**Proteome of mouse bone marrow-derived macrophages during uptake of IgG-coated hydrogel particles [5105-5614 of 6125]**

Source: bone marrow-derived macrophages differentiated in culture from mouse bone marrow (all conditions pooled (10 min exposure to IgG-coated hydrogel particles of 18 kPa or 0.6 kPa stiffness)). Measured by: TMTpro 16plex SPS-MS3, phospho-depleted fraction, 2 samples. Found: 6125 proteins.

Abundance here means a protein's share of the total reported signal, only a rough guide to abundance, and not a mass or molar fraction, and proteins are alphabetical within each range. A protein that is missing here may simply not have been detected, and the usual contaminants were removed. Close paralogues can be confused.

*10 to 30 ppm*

| gene | name |
| --- | --- |
| 1300018J18Rik | 1300018J18Rik protein |
| 1600027N09Rik | MRG-binding protein |
| 1700017B05Rik | Uncharacterized protein |
| Abhd2 | Monoacylglycerol lipase ABHD2 |
| Abhd4 | (Lyso)-N-acylphosphatidylethanolamine lipase |
| Acad10 | Acyl-CoA dehydrogenase family member 10 |
| Acot2 | Acyl-coenzyme A thioesterase 2, mitochondrial |
| Acot8 | Acyl-CoA thioesterase 8, isoform CRA_c |
| Adck1 | AarF domain-containing protein kinase 1 |
| Ak4 | Adenylate kinase 4, mitochondrial |
| Alg9 | Alpha-1,2-mannosyltransferase ALG9 |
| Ankrd49 | Ankyrin repeat domain-containing protein 49 |
| Ankrd50 | Ankyrin repeat domain 50 |
| Ankzf1 | tRNA endonuclease ANKZF1 |
| Ap5b1 | AP-5 complex subunit beta-1 |
| Ap5z1 | AP-5 complex subunit zeta-1 |
| Arfip2 | Arfaptin-2 |
| Arglu1 | Arginine and glutamate-rich protein 1 |
| Arl6 | ADP-ribosylation factor-like 6 |
| Armc5 | Armadillo repeat-containing protein 5 |
| Atg2a | Autophagy-related protein 2 homolog A |
| Atg2b | Autophagy-related protein 2 homolog B |
| Atp2b3 | Calcium-transporting ATPase |
| Atp5sl | Distal membrane-arm assembly complex protein 2 |
| Atpaf1 | ATP synthase mitochondrial F1 complex assembly factor 1 |
| Atr | Serine/threonine-protein kinase ATR |
| Atxn7l3 | Ataxin-7-like protein 3 |
| B3galt4 | Hexosyltransferase |
| B3galt6 | Beta-1,3-galactosyltransferase 6 |
| B430306N03Rik | RIKEN cDNA B430306N03 gene |
| B4galt5 | Beta-1,4-galactosyltransferase 5 |
| Bahd1 | Bromo adjacent homology domain-containing 1 protein |
| Baz2a | Bromodomain adjacent to zinc finger domain protein 2A |
| BC017158 | cDNA sequence BC017158 |
| Bckdha | 2-oxoisovalerate dehydrogenase subunit alpha |
| Bckdk | Protein-serine/threonine kinase |
| Bcs1l | Mitochondrial chaperone BCS1 |
| Bfar | Bifunctional apoptosis regulator |
| Bloc1s2 | Biogenesis of lysosome-related organelles complex 1 subunit 2 |
| Bloc1s3 | Biogenesis of lysosome-related organelles complex 1 subunit 3 |
| Bloc1s6 | Biogenesis of lysosome-related organelles complex 1 subunit 6 |
| Bltp2 | Bridge-like lipid transfer protein family member 2 |
| Bnip2 | CRAL-TRIO domain-containing protein |
| Brd3 | Endothelial differentiation inhibitory protein D18 |
| Btbd9 | BTB/POZ domain-containing protein 9 |
| C1galt1 | Glycoprotein-N-acetylgalactosamine 3-beta-galactosyltransferase 1 |
| C9orf72 | Guanine nucleotide exchange factor C9orf72 homolog |
| Cabin1 | MEF2_binding domain-containing protein |
| Camkk2 | Calcium/calmodulin-dependent protein kinase kinase 2 |
| Camlg | Guided entry of tail-anchored proteins factor CAMLG |
| Card11 | Caspase recruitment domain-containing protein 11 |
| Cav1 | Caveolin-1 |
| Ccdc127 | Coiled-coil domain-containing protein 127 |
| Ccdc69 | Coiled-coil domain-containing protein 69 |
| Ccdc75 | G patch domain-containing protein 11 |
| Ccdc97 | Coiled-coil domain-containing protein 97 |
| Ccl7 | C-C motif chemokine 7 |
| Ccny | Cyclin-Y |
| Cd1d1 | Antigen-presenting glycoprotein CD1d1 |
| Cdc34 | Ubiquitin-conjugating enzyme E2 R1 |
| Cdc37l1 | Hsp90 co-chaperone Cdc37-like 1 |
| Cdca2 | Cell division cycle-associated protein 2 |
| Cdca3 | Cell division cycle-associated protein 3 |
| Cdk19 | Cdc2l6 protein |
| Cebpb | CCAAT/enhancer-binding protein beta |
| Celf1 | CUGBP Elav-like family member 1 |
| Cemip2 | Cell surface hyaluronidase |
| Cep192 | Centrosomal protein 192 |
| Chek1 | Serine/threonine-protein kinase Chk1 |
| Cisd3 | Cisd3 protein |
| Ckap2 | Cytoskeleton-associated protein 2 |
| Cks2 | Cyclin-dependent kinases regulatory subunit |
| Clcn6 | Chloride channel protein |
| Clec4a | C-type lectin domain family 4 member A |
| Clec4e | C-type lectin domain family 4 member E |
| Clp1 | Polyribonucleotide 5'-hydroxyl-kinase Clp1 |
| Clspn | Claspin |
| Clybl | Citramalyl-CoA lyase, mitochondrial |
| Cmip | 4933407C03Rik protein |
| Cmtm7 | CKLF-like MARVEL transmembrane domain-containing protein 7 |
| Cnnm4 | Metal transporter CNNM4 |
| Commd1 | COMM domain containing 1 |
| Commd7 | Commd7 protein |
| COX1 | Cytochrome c oxidase subunit 1 |
| Csnk1g3 | Casein kinase I isoform gamma-3 |
| Cuta | Protein CutA |
| Dcun1d2 | DCN1-like protein 2 |
| Dennd5a | DENN domain-containing protein 5A |
| Dhrs9 | Dehydrogenase/reductase (SDR family) member 9 |
| Dhx35 | DEAH (Asp-Glu-Ala-His) box polypeptide 35 |
| Dnajc25 | DnaJ homolog subfamily C member 25 |
| Dolpp1 | Dolichyl pyrophosphate phosphatase 1, isoform CRA_f |
| Dot1l | Histone-lysine N-methyltransferase, H3 lysine-79 specific |
| Dsn1 | Kinetochore-associated protein DSN1 homolog |
| Dusp23 | Dual specificity protein phosphatase 23 |
| Dusp6 | Dual specificity protein phosphatase |
| Dusp9 | Dual specificity protein phosphatase |
| Dvl1 | Segment polarity protein dishevelled homolog DVL-1 |
| Eif2d | Eukaryotic translation initiation factor 2D |
| Eif2s3y | Eukaryotic translation initiation factor 2 subunit 3, Y-linked |
| Elane | Neutrophil elastase |
| Eng | Endoglin |
| Engase | Cytosolic endo-beta-N-acetylglucosaminidase |
| Epc1 | E_Pc_C domain-containing protein |
| Epg5 | Ectopic P granules protein 5 homolog |
| Epsti1 | Epithelial-stromal interaction protein 1 |
| Eral1 | GTPase Era, mitochondrial |
| Espl1 | Separin |
| Etl4 | Enhancer trap locus 4 |
| Evi2a | Protein EVI2A |
| Exd2 | Exonuclease 3'-5' domain-containing protein 2 |
| Exosc1 | Exosome complex component CSL4 |
| Ext2 | Exostosin-2 |
| Eya3 | Eyes absent homolog |
| Fam117b | Protein FAM117B |
| Fam241a | Uncharacterized protein FAM241A |
| Fam98c | Family with sequence similarity 98, member C |
| Fastkd2 | FAST kinase domain-containing protein 2, mitochondrial |
| Fbxl15 | F-box/LRR-repeat protein 15 |
| Fbxo11 | F-box only protein 11 |
| Fcho1 | F-BAR domain only protein 1 |
| Fdft1 | Squalene synthase |
| Fhip2b | FHF complex subunit HOOK-interacting protein 2B |
| Fignl1 | Fidgetin-like protein 1 |
| Fnbp1l | Formin-binding protein 1-like |
| Foxp1 | Forkhead box protein P1 |
| Fra10ac1 | Protein FRA10AC1 homolog |
| Fry | Protein furry homolog |
| Fxn | Fxn protein |
| Fyttd1 | UAP56-interacting factor |
| G0YP42 | Anti-human Langerin 2G3 lambda chain |
| Gatb | Glutamyl-tRNA(Gln) amidotransferase subunit B, mitochondrial |
| Gba2 | Non-lysosomal glucosylceramidase |
| Ggact | Gamma-glutamylaminecyclotransferase |
| Gigyf1 | GRB10-interacting GYF protein 1 |
| Gins1 | MKIAA0186 protein |
| Glipr2 | Golgi-associated plant pathogenesis-related protein 1 |
| Glmp | Glycosylated lysosomal membrane protein |
| Glrx2 | Glrx2 protein |
| Gm50364 | Haloacid dehalogenase-like hydrolase domain-containing protein 2 |
| Gm5483 | Cystatin domain-containing 4 |
| Gm56451 | Predicted gene, 56451 |
| Gnptg | N-acetylglucosamine-1-phosphotransferase subunit gamma |
| Gon4l | GON-4-like protein |
| Gpatch8 | G patch domain-containing protein 8 |
| Gstt3 | Glutathione S-transferase theta-3 |
| H2-DMb1 | MHC class II H2-M beta 1 chain |
| Haus6 | 6230416J20Rik protein |
| Heca | Hdc homolog, cell cycle regulator |
| Helz | Probable helicase with zinc finger domain |
| Hmces | Abasic site processing protein HMCES |
| Hmga2 | High mobility group protein HMGI-C |
| Id1 | Idb1 protein |
| Igsf6 | Immunoglobulin superfamily member 6 |
| Igsf8 | Immunoglobulin superfamily member 8 |
| Il4ra | Il4ra protein |
| Il7r | Interleukin-7 receptor subunit alpha |
| Imp3 | U3 small nucleolar ribonucleoprotein protein IMP3 |
| Inhca | Inhibitor of carbonic anhydrase |
| Insr | Insulin receptor, isoform CRA_b |
| Ints15 | Integrator complex subunit 15 |
| Ipo13 | Importin-13 |
| Irak1 | Interleukin-1 receptor-associated kinase 1 |
| Irf7 | Interferon regulatory factor 7 |
| Itgax | VWFA domain-containing protein |
| Itm2c | Integral membrane protein 2C |
| Itpr2 | Inositol 1,4,5-trisphosphate-gated calcium channel ITPR2 |
| Jade3 | Protein Jade-3 |
| Junb | Jun-B oncogene |
| Kalrn | Kalirin |
| Kctd5 | MKIAA4250 protein |
| Kdm2a | Lysine-specific demethylase 2A |
| Kif21b | Kinesin-like protein KIF21B |
| Kifap3 | Kinesin-associated protein 3 |
| Klhl25 | Kelch-like protein 25 |
| Kti12 | Protein KTI12 homolog |
| Lage3 | EKC/KEOPS complex subunit Lage3 |
| Lair1 | Leukocyte-associated immunoglobulin-like receptor 1 |
| Lancl1 | Glutathione S-transferase LANCL1 |
| Laptm4a | Lysosomal-associated transmembrane protein 4A |
| Lias | Lipoyl synthase, mitochondrial |
| Lilrb4b | Leukocyte immunoglobulin-like receptor subfamily B member 4B |
| Limk1 | Uncharacterized protein |
| Lman2l | VIP36-like protein |
| LOC100862594 | TBC1 domain family member 14 |
| LOC622602 | TNF receptor-associated factor |
| LRWD1 | Leucine-rich repeat and WD repeat-containing protein 1 |
| Lsm11 | U7 snRNP-specific Sm-like protein LSM11 |
| Map3k2 | Mitogen-activated protein kinase kinase kinase 2 |
| March5 | MCG13921, isoform CRA_b |
| Marchf6 | E3 ubiquitin-protein ligase MARCHF6 |
| Mast3 | Microtubule-associated serine/threonine-protein kinase 3 |
| Mccc1 | Methylcrotonoyl-CoA carboxylase subunit alpha, mitochondrial |
| Mccc2 | Methylcrotonoyl-CoA carboxylase beta chain, mitochondrial |
| Mcfd2 | Multiple coagulation factor deficiency 2 isoform 1 |
| Mcoln3 | Mucolipin 3 |
| Med25 | Mediator of RNA polymerase II transcription subunit 25 |
| Med30 | Mediator of RNA polymerase II transcription subunit 30 |
| Med4 | Mediator of RNA polymerase II transcription subunit 4 |
| Mettl2 | tRNA N(3)-cytidine methyltransferase METTL2 |
| Mettl26 | Methyltransferase-like 26 |
| Mff | Mitochondrial fission factor |
| Mfsd1 | Lysosomal dipeptide transporter MFSD1 |
| Mfsd5 | Molybdate-anion transporter |
| Mgrn1 | E3 ubiquitin-protein ligase MGRN1 |
| Mical2 | [F-actin]-monooxygenase MICAL2 |
| Mical3 | [F-actin]-monooxygenase MICAL3 |
| Mlh1 | DNA mismatch repair protein Mlh1 |
| Mllt1 | Leukemia associated gene protein |
| Mlst8 | Target of rapamycin complex subunit LST8 |
| Mms22l | Protein MMS22-like |
| Mpv17 | Mitochondrial inner membrane protein Mpv17 |
| Mrpl14 | Large ribosomal subunit protein uL14m |
| Mrpl21 | Large ribosomal subunit protein bL21m |
| Mrpl32 | Large ribosomal subunit protein bL32m |
| Mrpl4 | Large ribosomal subunit protein uL4m |
| Mrpl43 | Mitochondrial ribosomal protein L43 |
| Mrps10 | 28S ribosomal protein S10, mitochondrial |
| Mrrf | Ribosome-recycling factor, mitochondrial |
| Ms4a7 | Membrane-spanning 4-domains, subfamily A, member 7 |
| Msmo1 | Methylsterol monooxygenase 1 |
| Mtrr | Methionine synthase reductase |
| Myo1d | Unconventional myosin-Id |
| N4bp2l2 | NEDD4-binding protein 2-like 2 |
| Naa20 | N-alpha-acetyltransferase 20 |
| Nab2 | Uncharacterized protein |
| Ndufaf3 | NADH dehydrogenase [ubiquinone] 1 alpha subcomplex assembly factor 3 |
| Ndufb8 | NADH dehydrogenase [ubiquinone] 1 beta subcomplex subunit 8, mitochondrial |
| Ndufb9 | NADH dehydrogenase [ubiquinone] 1 beta subcomplex subunit 9 |
| Ndufv3 | NADH dehydrogenase [ubiquinone] flavoprotein 3, mitochondrial |
| Nfatc2ip | NFATC2-interacting protein |
| Nfrkb | Nuclear factor related to kappa-B-binding protein |
| Nfu1 | NFU1 iron-sulfur cluster scaffold homolog, mitochondrial |
| Ngdn | Neuroguidin |
| Ngly1 | Peptide-N(4)-(N-acetyl-beta-glucosaminyl)asparagine amidase |
| Ngp | Neutrophilic granule protein |
| Nit1 | Deaminated glutathione amidase |
| Nlrc4 | NLR family CARD domain-containing protein 4 |
| Nlrx1 | NLR family member X1 |
| Nrde2 | Nuclear exosome regulator NRDE2 |
| Nt5dc3 | 5'-nucleotidase domain-containing protein 3 |
| Ntmt1 | N-terminal Xaa-Pro-Lys N-methyltransferase 1 |
| Nudt3 | Diphosphoinositol polyphosphate phosphohydrolase 1 |
| Nupl2 | Nucleoporin-like 2 |
| Nxn | Nucleoredoxin |
| Orai1 | Calcium release-activated calcium channel 1 |
| Orc1 | Origin recognition complex subunit 1 |
| Orc4 | Origin recognition complex subunit 4 |
| Osbpl7 | Oxysterol-binding protein |
| Ovca2 | Esterase OVCA2 |
| Pak4 | Serine/threonine-protein kinase PAK 4 |
| Pan3 | PAN2-PAN3 deadenylation complex subunit Pan3 |
| Panx1 | Pannexin |
| Pars2 | Probable proline--tRNA ligase, mitochondrial |
| Pde8b | Phosphodiesterase |
| Pdlim1 | Uncharacterized protein |
| Pdp1 | Ppm2c protein |
| Pecr | Peroxisomal trans-2-enoyl-CoA reductase |
| Peli1 | E3 ubiquitin-protein ligase pellino homolog |
| Per1 | Period circadian protein homolog 1 |
| Pex16 | Peroxisomal membrane protein PEX16 |
| Pex26 | Peroxisome assembly protein 26 |
| Pex3 | Uncharacterized protein |
| Phf20 | Phf20 protein |
| Phf8 | Histone lysine demethylase PHF8 |
| Pias1 | Protein inhibitor of activated STAT 1 |
| Pign | GPI ethanolamine phosphate transferase 1 |
| PIK3R2 | PIK3R2 |
| Pik3r6 | Phosphoinositide 3-kinase regulatory subunit 6 |
| Pithd1 | PITH domain-containing protein 1 |
| Pitpnm1 | Membrane-associated phosphatidylinositol transfer protein 1 |
| Plaur | Plasminogen activator, urokinase receptor, isoform CRA_b |
| Plekhb2 | Pleckstrin homology domain-containing family B member 2 |
| Pnkd | MCG114807, isoform CRA_c |
| Pold2 | DNA polymerase delta subunit 2 |
| Polr1c | Polr1c protein |
| Polr2m | DNA-directed RNA polymerase II subunit GRINL1A |
| Polr3e | Uncharacterized protein |
| Polr3f | DNA-directed RNA polymerase III subunit RPC6 |
| Pop7 | Ribonuclease P protein subunit p20 |
| Pou2f1 | POU domain protein |
| Ppat | Amidophosphoribosyltransferase |
| Ppm1f | Protein phosphatase 1F |
| Ppp1r37 | Protein phosphatase 1 regulatory subunit 37 |
| Praf2 | PRA1 family protein 2 |
| Prag1 | Inactive tyrosine-protein kinase PRAG1 |
| Prkab2 | 5'-AMP-activated protein kinase subunit beta-2 |
| Prkd3 | Serine/threonine-protein kinase D3 |
| Prpf18 | Pre-mRNA-splicing factor 18 |
| Prr11 | Proline-rich protein 11 |
| Prtn3 | Myeloblastin |
| Psmf1 | Proteasome (Prosome, macropain) inhibitor subunit 1 |
| Ptpmt1 | TYR_PHOSPHATASE_2 domain-containing protein |
| Pvr | Poliovirus receptor |
| Qpctl | Glutaminyl-peptide cyclotransferase-like protein |
| Qrsl1 | Glutamyl-tRNA(Gln) amidotransferase subunit A, mitochondrial |
| Rab33b | Uncharacterized protein |
| Rabgap1l | Rab GTPase-activating protein 1-like |
| Rabif | Guanine nucleotide exchange factor MSS4 |
| Rad17 | Cell cycle checkpoint protein RAD17 |
| Rad54l | DNA repair and recombination protein RAD54-like |
| Raf1 | RAF proto-oncogene serine/threonine-protein kinase |
| Rbis | Ribosomal biogenesis factor |
| Rbm12b2 | C430048L16Rik protein |
| Rbm14-rbm4 | Predicted gene 21992 |
| Rbm33 | RNA-binding protein 33 |
| Rbm45 | Uncharacterized protein |
| Rbms2 | Scr3 |
| Rdh10 | Retinol dehydrogenase 10 |
| Retsat | All-trans-retinol 13,14-reductase |
| Rgl2 | Ral guanine nucleotide dissociation stimulator-like 2 |
| Rin2 | Uncharacterized protein |
| Ring1 | E3 ubiquitin-protein ligase RING1 |
| Rmdn2 | Regulator of microtubule dynamics protein 2 |
| Rmnd5b | E3 ubiquitin-protein transferase RMND5B |
| Rnf185 | E3 ubiquitin-protein ligase RNF185 |
| Rnf7 | RING-box protein 2 |
| Rpl35 | Large ribosomal subunit protein uL29 |
| Rpp14 | Ribonuclease P protein subunit p14 |
| Rpp25l | Ribonuclease P protein subunit p25-like protein |
| Rybp | RING1 and YY1-binding protein |
| S100a8 | Protein S100 |
| Scamp2 | Secretory carrier-associated membrane protein |
| scFv | ScFv 6H8 protein |
| Scrn2 | Secernin-2 |
| Sdc4 | Syndecan |
| Sema4a | Semaphorin-4A |
| Sephs2 | Selenide, water dikinase 2 |
| Sept2 | Septin 2 |
| Serpinb9c | Serine (Or cysteine) peptidase inhibitor, clade B, member 9c, isoform CRA_a |
| Sfmbt1 | Scm-like with four MBT domains protein 1 |
| Sfpi1 | SFFV proviral integration 1 |
| Sike1 | Suppressor of IKBKE 1 |
| Sipa1l2 | Signal-induced proliferation-associated 1-like protein 2 |
| Sipa1l3 | Signal-induced proliferation-associated 1-like protein 3 |
| Slc16a10 | Monocarboxylate transporter 10 |
| Slc23a2 | Solute carrier family 23 member 2 |
| Slc26a2 | Sulfate transporter |
| Slc30a7 | Zinc transporter 7 |
| Slc35d1 | UDP-glucuronic acid/UDP-N-acetylgalactosamine transporter |
| Slc41a2 | Solute carrier family 41, member 2 |
| Slc7a6os | Probable RNA polymerase II nuclear localization protein SLC7A6OS |
| Slc8a1 | Sodium-calcium exchanger |
| Smarca2 | SWI/SNF-related matrix-associated actin-dependent regulator of chromatin subfamily A member 2 |
| Smarcd1 | SWI/SNF-related matrix-associated actin-dependent regulator of chromatin subfamily D member 1 |
| Smg7 | Nonsense-mediated mRNA decay factor SMG7 |
| Smg9 | Nonsense-mediated mRNA decay factor SMG9 |
| Smpd1 | Sphingomyelin phosphodiesterase |
| Smurf2 | E3 ubiquitin-protein ligase SMURF2 |
| Snupn | Snurportin-1 |
| Snx15 | Sorting nexin-15 |
| Snx16 | Sorting nexin-16 |
| Snx20 | Sorting nexin-20 |
| Snx29 | Sorting nexin-29 |
| Specc1l | Cytospin-A |
| Speg | Striated muscle-specific serine/threonine-protein kinase |
| Spen | Msx2-interacting protein |
| Spg7 | Paraplegin |
| Sptan1 | Spectrin alpha chain, non-erythrocytic 1 |
| Spty2d1 | Protein SPT2 homolog |
| Ss18 | Protein SSXT |
| Stx17 | Syntaxin-17 |
| Stx6 | t-SNARE coiled-coil homology domain-containing protein |
| Sumo1 | Small ubiquitin-related modifier 1 |
| Supv3l1 | ATP-dependent RNA helicase SUPV3L1, mitochondrial |
| Taco1 | Translational activator of cytochrome c oxidase 1 |
| Tada1 | Transcriptional adapter 1 |
| Taf10 | Transcription initiation factor TFIID subunit 10 |
| Taf5 | Transcription initiation factor TFIID subunit 5 |
| Taf6 | Transcription initiation factor TFIID subunit 6 |
| Tarbp1 | tRNA (guanosine(18)-2'-O)-methyltransferase TARBP1 |
| Tbc1d20 | Rab-GAP TBC domain-containing protein |
| Terf2 | Telomeric repeat-binding factor |
| Tfam | Transcription factor A, mitochondrial |
| Tfdp1 | Transcription factor |
| Tgfbrap1 | Transforming growth factor-beta receptor-associated protein 1 |
| Tia1 | Cytotoxic granule associated RNA binding protein TIA1 |
| Tiam1 | Rho guanine nucleotide exchange factor TIAM1 |
| Tlk2 | Serine/threonine-protein kinase tousled-like 2 |
| Tlr4 | Toll-like receptor 4 |
| Tmem126a | Transmembrane protein 126A |
| Tmem127 | Transmembrane protein 127 |
| Tmem14c | Transmembrane protein 14C |
| Tmem167b | Protein kish-B |
| Tmem234 | Transmembrane protein 234 |
| Tmem263 | Transmembrane protein 263 |
| Tmem38b | Trimeric intracellular cation channel type B |
| Tmem59 | Transmembrane protein 59 |
| Tmem63a | Mechanosensitive cation channel TMEM63A |
| Tnfaip3 | Uncharacterized protein |
| Tnip3 | TNFAIP3-interacting protein 3 |
| Tnrc6c | Trinucleotide repeat-containing gene 6C protein |
| Top3b | DNA topoisomerase |
| Tor2a | Torsin-2A |
| Tpcn1 | Uncharacterized protein |
| Tprkb | EKC/KEOPS complex subunit Tprkb |
| Tra2a | Transformer-2 protein homolog alpha |
| Trabd | TraB domain-containing protein |
| Trem2 | IG domain-containing protein |
| Trim30d | Tripartite motif-containing 30D |
| Trmt5 | tRNA (guanine(37)-N(1))-methyltransferase |
| Trmt61a | tRNA (adenine(58)-N(1))-methyltransferase catalytic subunit TRMT61A |
| Tsen34 | tRNA-splicing endonuclease subunit Sen34 |
| Ttc33 | Tetratricopeptide repeat protein 33 |
| Ttc38 | Tetratricopeptide repeat protein 38 |
| Ttc7b | Tetratricopeptide repeat protein 7B |
| Tti1 | TELO2-interacting protein 1 homolog |
| Ttpal | Alpha-tocopherol transfer protein-like |
| Tubb4a | Tubulin beta-4A chain |
| Tut4 | Terminal uridylyltransferase 4 |
| Txndc17 | Thioredoxin domain-containing protein 17 |
| Tyrobp | TYRO protein tyrosine kinase-binding protein |
| Tyw5 | tRNA wybutosine-synthesizing protein 5 |
| Ube2g2 | Ubiquitin-conjugating enzyme E2 G2 |
| Ube2v2 | Ubiquitin-conjugating enzyme E2 variant 2 |
| Ubn1 | Ubinuclein-1 |
| Uck2 | Uridine-cytidine kinase 2 |
| Uimc1 | BRCA1-A complex subunit RAP80 |
| Usf1 | Upstream transcription factor 1 short form |
| Usp1 | Ubiquitin carboxyl-terminal hydrolase 1 |
| Usp18 | Ubl carboxyl-terminal hydrolase 18 |
| Usp22 | Ubiquitin carboxyl-terminal hydrolase 22 |
| Usp9y | Ubiquitin carboxyl-terminal hydrolase 9Y |
| Utp23 | rRNA-processing protein UTP23 homolog |
| Wdr73 | WD repeat-containing protein 73 |
| Wdtc1 | WD and tetratricopeptide repeats protein 1 |
| Wrnip1 | ATPase WRNIP1 |
| Wwc2 | Protein WWC2 |
| Wwox | WW domain-containing oxidoreductase |
| Xpc | DNA repair protein-complementing XP-C cells homolog |
| Xpnpep3 | Xaa-Pro aminopeptidase 3 |
| Yif1a | Protein YIF1A |
| Zbtb11 | Zinc finger and BTB domain-containing protein 11 |
| Zbtb14 | Zinc finger and BTB domain-containing protein 14 |
| Zdhhc17 | Palmitoyltransferase ZDHHC17 |
| Zdhhc6 | Palmitoyltransferase ZDHHC6 |
| Zfand5 | AN1-type zinc finger protein 5 |
| Zfp384 | Zfp384 protein |
| Zfyve1 | Zinc finger FYVE domain-containing protein 1 |
| Zhx1 | Zinc fingers and homeoboxes protein 1 |
| Zmym4 | Zinc finger MYM-type protein 4 |
| Znf143 | Zinc finger protein 143 |

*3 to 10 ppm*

| gene name | name |
| --- | --- |
| Abi2 | Abl interactor 2 |
| Abl2 | Tyrosine-protein kinase |
| Asap2 | MKIAA0400 protein |
| Asf1b | Histone chaperone ASF1B |
| Atp5f1e | ATP synthase F(1) complex subunit epsilon, mitochondrial |
| Bad | Bcl2-associated agonist of cell death |
| Brca1 | Breast cancer type 1 susceptibility protein homolog |
| Cdkn2aipnl | CDKN2AIP N-terminal-like protein |
| Ckm | Creatine kinase M-type |
| Coq8b | Atypical kinase COQ8B, mitochondrial |
| Dhx32 | DEAH (Asp-Glu-Ala-His) box polypeptide 32, isoform CRA_b |
| Dom3z | DOM-3 homolog Z (C. elegans), isoform CRA_a |
| Dop1a | Protein DOP1A |
| Dpy19l4 | Probable C-mannosyltransferase DPY19L4 |
| Ehbp1 | EH domain-binding protein 1 |
| Fads2 | Acyl-CoA 6-desaturase |
| Fam114a1 | Protein Noxp20 |
| Fcsk | L-fucose kinase |
| Fmo5 | Flavin-containing monooxygenase 5 |
| Gdpgp1 | GDP-D-glucose phosphorylase 1 |
| Gmeb1 | Glucocorticoid modulatory element-binding protein 1 |
| I830012O16Rik | Interferon-induced protein with tetratricopeptide repeats 3B |
| Itfg1 | T-cell immunomodulatory protein |
| Katnb1 | Katanin p80 WD40 repeat-containing subunit B1 |
| Khnyn | Protein KHNYN |
| Lhfpl2 | LHFPL tetraspan subfamily member 2 protein |
| Llph | Protein LLP homolog |
| Man1c1 | alpha-1,2-Mannosidase |
| Mcee | Methylmalonyl-CoA epimerase, mitochondrial |
| Meak7 | MTOR-associated protein MEAK7 |
| Mlx | MAX-like protein X, isoform CRA_b |
| Mrpl18 | Large ribosomal subunit protein uL18m |
| Mrpl19 | Large ribosomal subunit protein bL19m |
| Mrpl45 | Tim44 domain-containing protein |
| Mrtfa | Myocardin-related transcription factor A |
| Myadm | Myadm protein |
| Myo1b | Unconventional myosin-Ib |
| N4bp2 | NEDD4-binding protein 2 |
| Nsd1 | Histone-lysine N-methyltransferase |
| Nudt7 | Peroxisomal coenzyme A diphosphatase NUDT7 |
| Pcdh7 | Cadherin domain-containing protein |
| Pcolce | Procollagen C-endopeptidase enhancer 1 |
| Pih1d1 | PIH1 domain-containing protein 1 |
| Polr3k | DNA-directed RNA polymerase subunit |
| Pop4 | Ribonuclease P protein subunit p29 |
| Ppp2r2d | Serine/threonine-protein phosphatase 2A 55 kDa regulatory subunit B delta isoform |
| Prorsd1 | Prolyl-tRNA synthetase associated domain-containing protein 1 |
| Q6YIY0 | Gag protein |
| Rcn1 | Reticulocalbin-1 |
| Rgs18 | Regulator of G-protein signaling 18 |
| Rhoc | Rho-related GTP-binding protein RhoC |
| Riok1 | Serine/threonine-protein kinase RIO1 |
| Riok2 | Serine/threonine-protein kinase RIO2 |
| Rpf2 | MCG1407, isoform CRA_a |
| Rrp15 | RRP15-like protein |
| Spata5l1 | AAA domain-containing protein |
| Srcap | Snf2-related CREBBP activator protein |
| Tfpt | TCF3 fusion partner homolog |
| Tmem181b-ps | Predicted gene, 547127 |
| Tspan31 | Tetraspanin-31 |
| Ttc9c | Tetratricopeptide repeat protein 9C |
| Ttl | Tubulin--tyrosine ligase |
| Tubgcp6 | Gamma-tubulin complex component 6 |
| Txnrd3 | Glutaredoxin domain-containing protein |
| Uqcrfs1 | Cytochrome b-c1 complex subunit Rieske, mitochondrial |
| Vma21 | Vacuolar ATPase assembly integral membrane protein Vma21 |
| Wdr20a | MCG14935, isoform CRA_a |
| Znf574 | Zinc finger protein 574 |